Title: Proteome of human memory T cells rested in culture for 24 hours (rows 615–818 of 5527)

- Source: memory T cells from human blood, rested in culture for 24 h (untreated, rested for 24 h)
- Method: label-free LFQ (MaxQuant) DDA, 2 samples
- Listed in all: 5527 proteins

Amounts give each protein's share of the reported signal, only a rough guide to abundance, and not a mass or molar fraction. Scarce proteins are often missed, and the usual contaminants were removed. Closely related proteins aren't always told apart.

615. LUC7L2 [Q9Y383]  0.03%
616. GBP1 [P32455]  0.029%
617. GLS [O94925]  0.029%
618. EWSR1 [Q01844]  0.029%
619. NIBAN1 [Q9BZQ8]  0.029%
620. RCC2 [Q9P258]  0.029%
621. STK10 [O94804]  0.029%
622. ACLY [P53396]  0.029%
623. AIFM1 [O95831]  0.029%
624. VPS13C [Q709C8]  0.029%
625. SRRM2 [Q9UQ35]  0.029%
626. TYMP [P19971]  0.029%
627. PGLS [O95336]  0.029%
628. PGM1 [P36871]  0.029%
629. LPXN [O60711]  0.029%
630. ERAP1 [Q9NZ08]  0.029%
631. HDAC1 [Q13547]  0.029%
632. PSMC2 [P35998]  0.029%
633. ITGB2 [P05107]  0.028%
634. RPL11 [P62913]  0.028%
635. RBBP7 [Q16576]  0.028%
636. ENO2 [P09104]  0.028%
637. VPS4B [O75351]  0.028%
638. TPP2 [P29144]  0.028%
639. MYO1F [O00160]  0.028%
640. RPL23A [P62750]  0.028%
641. SNRPB/SNRPN [P14678]  0.028%
642. NAP1L1 [P55209]  0.028%
643. ADSL [P30566]  0.028%
644. SRP9 [P49458]  0.028%
645. PDS5A [Q29RF7]  0.027%
646. IPO5 [O00410]  0.027%
647. RALY [Q9UKM9]  0.027%
648. EFHD2 [Q96C19]  0.027%
649. RPS21 [P63220]  0.027%
650. RPS28 [P62857]  0.027%
651. UBE2L3 [P68036]  0.027%
652. HNRNPAB [Q99729]  0.027%
653. CCAR1 [Q8IX12]  0.027%
654. SRI [P30626]  0.027%
655. IMPDH2 [P12268]  0.027%
656. AIP [O00170]  0.027%
657. IARS1 [P41252]  0.027%
658. SDHB [P21912]  0.027%
659. SNRPA1 [P09661]  0.027%
660. TAP2 [Q03519]  0.027%
661. DLD [P09622]  0.027%
662. CACYBP [Q9HB71]  0.027%
663. PUF60 [Q9UHX1]  0.027%
664. PFKP [Q01813]  0.026%
665. CD44 [P16070]  0.026%
666. VDAC3 [Q9Y277]  0.026%
667. SKAP1 [Q86WV1]  0.026%
668. CD5 [P06127]  0.026%
669. ACTR1A [P61163]  0.026%
670. MAGOHB [Q96A72]  0.026%
671. RPL26 [P61254]  0.026%
672. TOR1AIP1 [Q5JTV8]  0.026%
673. OXCT1 [P55809]  0.026%
674. SF1 [Q15637]  0.026%
675. TAP1 [Q03518]  0.026%
676. S100A10 [P60903]  0.026%
677. SP100 [P23497]  0.026%
678. FARSB [Q9NSD9]  0.026%
679. RPL36 [Q9Y3U8]  0.026%
680. RPS17 [P08708]  0.026%
681. SNRNP70 [P08621]  0.026%
682. KHDRBS1 [Q07666]  0.026%
683. GRB2 [P62993]  0.026%
684. NUDT21 [O43809]  0.026%
685. LONP1 [P36776]  0.026%
686. BUB3 [O43684]  0.026%
687. WARS1 [P23381]  0.025%
688. MT-CO2 [P00403]  0.025%
689. EEF1B2 [P24534]  0.025%
690. GRAP2 [O75791]  0.025%
691. FNBP1 [Q96RU3]  0.025%
692. CD3E [P07766]  0.025%
693. SNRPA [P09012]  0.025%
694. CASP1 [P29466]  0.025%
695. NUP210 [Q8TEM1]  0.025%
696. SARNP [P82979]  0.025%
697. ATP5PD [O75947]  0.025%
698. PSMB4 [P28070]  0.025%
699. SSRP1 [Q08945]  0.025%
700. CHD4 [Q14839]  0.025%
701. RBM8A [Q9Y5S9]  0.025%
702. IGHG1 [P01857]  0.025%
703. PSMD6 [Q15008]  0.025%
704. RBM3 [P98179]  0.025%
705. CMPK1 [P30085]  0.024%
706. DPYSL2 [Q16555]  0.024%
707. ERP29 [P30040]  0.024%
708. PPP1R12A [O14974]  0.024%
709. NAPA [P54920]  0.024%
710. EIF3D [O15371]  0.024%
711. PSMD7 [P51665]  0.024%
712. FLII [Q13045]  0.024%
713. ADD1 [P35611]  0.024%
714. EIF4H [Q15056]  0.024%
715. PRKAR1A [P10644]  0.024%
716. PPP1R7 [Q15435]  0.024%
717. PSMD5 [Q16401]  0.024%
718. TRA2B [P62995]  0.024%
719. RPA3 [P35244]  0.024%
720. PSMD12 [O00232]  0.024%
721. SERBP1 [Q8NC51]  0.024%
722. SERPINB6 [P35237]  0.024%
723. WAS [P42768]  0.024%
724. UBR4 [Q5T4S7]  0.024%
725. PSMC3 [P17980]  0.024%
726. RAD23B [P54727]  0.024%
727. DCPS [Q96C86]  0.024%
728. DDOST [P39656]  0.024%
729. ARHGAP4 [P98171]  0.024%
730. EIF3H [O15372]  0.024%
731. FAM98B [Q52LJ0]  0.023%
732. ANXA4 [P09525]  0.023%
733. DAZAP1 [Q96EP5]  0.023%
734. PSMD3 [O43242]  0.023%
735. A2M [P01023]  0.023%
736. IDH3A [P50213]  0.023%
737. RPL14 [P50914]  0.023%
738. SASH3 [O75995]  0.023%
739. RPL24 [P83731]  0.023%
740. AAK1 [Q2M2I8]  0.023%
741. SNRPF [P62306]  0.023%
742. RAB7A [P51149]  0.023%
743. RBM39 [Q14498]  0.023%
744. UPF1 [Q92900]  0.023%
745. MTHFD1 [P11586]  0.023%
746. CTSB [P07858]  0.023%
747. RPN2 [P04844]  0.023%
748. RASAL3 [Q86YV0]  0.023%
749. COPS4 [Q9BT78]  0.023%
750. RPRD1B [Q9NQG5]  0.023%
751. H3-7 [Q5TEC6]  0.023%
752. ATP2A3 [Q93084]  0.023%
753. PAFAH1B2 [P68402]  0.023%
754. CRIP2 [P52943]  0.023%
755. PAICS [P22234]  0.022%
756. BCLAF1 [Q9NYF8]  0.022%
757. PSMC1 [P62191]  0.022%
758. TCOF1 [Q13428]  0.022%
759. H1-2 [P16403]  0.022%
760. ARHGEF6 [Q15052]  0.022%
761. NDRG1 [Q92597]  0.022%
762. CPNE3 [O75131]  0.022%
763. COX6A1 [P12074]  0.022%
764. CPSF6 [Q16630]  0.022%
765. DPY30 [Q9C005]  0.022%
766. DOCK10 [Q96BY6]  0.022%
767. LAP3 [P28838]  0.022%
768. PCMT1 [P22061]  0.022%
769. DOCK11 [Q5JSL3]  0.022%
770. ADD3 [Q9UEY8]  0.022%
771. PREP [P48147]  0.022%
772. TCEA1 [P23193]  0.022%
773. HPCAL1/HPCA [P37235]  0.022%
774. SSBP1 [Q04837]  0.022%
775. DCXR [Q7Z4W1]  0.022%
776. TSNAX [Q99598]  0.022%
777. OPA1 [O60313]  0.022%
778. BACC1 [Q8IXM2]  0.022%
779. EIF3G [O75821]  0.022%
780. RANGAP1 [P46060]  0.022%
781. CAT [P04040]  0.022%
782. SNRNP40 [Q96DI7]  0.022%
783. CRKL [P46109]  0.022%
784. TPD52L2 [O43399]  0.022%
785. NSF [P46459]  0.022%
786. GFUS [Q13630]  0.022%
787. UBE2D3 [P61077]  0.022%
788. SEPHS1 [P49903]  0.022%
789. GLYR1 [Q49A26]  0.022%
790. NARS1 [O43776]  0.022%
791. MPI [P34949]  0.022%
792. ATM [Q13315]  0.021%
793. VAV1 [P15498]  0.021%
794. ARL6IP5 [O75915]  0.021%
795. CARS1 [P49589]  0.021%
796. LYPLA2 [O95372]  0.021%
797. MYH14 [Q7Z406]  0.021%
798. MARS1 [P56192]  0.021%
799. ARCN1 [P48444]  0.021%
800. NUP93 [Q8N1F7]  0.021%
801. AARS1 [P49588]  0.021%
802. CAD [P27708]  0.021%
803. PIK3R1 [P27986]  0.021%
804. TCERG1 [O14776]  0.021%
805. TPT1 [P13693]  0.021%
806. SAFB2 [Q14151]  0.021%
807. AP2A1 [O95782]  0.021%
808. ME2 [P23368]  0.021%
809. SLC25A11 [Q02978]  0.021%
810. ACAT2 [Q9BWD1]  0.021%
811. MAP4 [P27816]  0.021%
812. ARHGAP1 [Q07960]  0.021%
813. SLC25A24 [Q6NUK1]  0.021%
814. EIF4G1 [Q04637]  0.021%
815. CAB39 [Q9Y376]  0.021%
816. PTBP3 [O95758]  0.021%
817. TRMT112 [Q9UI30]  0.021%
818. ABCE1 [P61221]  0.021%